Gallus gallus RAB23 (Uncharacterized protein)

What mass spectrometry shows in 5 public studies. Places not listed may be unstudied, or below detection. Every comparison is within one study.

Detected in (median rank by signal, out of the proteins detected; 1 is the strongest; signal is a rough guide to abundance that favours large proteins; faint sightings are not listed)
chondrogenic micromass culture	#1700 of 5900 (1 study)
embryonic fibroblasts	#1100 of 2300 (1 study)
midbrain	#2900 of 5800 (1 study)
brain	#3600 of 6300 (1 study)

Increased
chondrogenic micromass cultures from chicken embryonic limb bud chondroprogenitor cells | day 15 vs day 1 of chondrogenic culture | 2.3x (n=3)
chondrogenic micromass cultures from chicken embryonic limb bud chondroprogenitor cells | day 6 vs day 1 of chondrogenic culture | 1.6x (n=3)

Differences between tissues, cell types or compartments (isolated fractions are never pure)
Gallus gallus embryo cells | migrasomes (collagen) vs cell body | 2.5x higher (n=3)
Gallus gallus embryo cells | migrasomes (trypsin) vs cell body | 1.9x higher (n=2)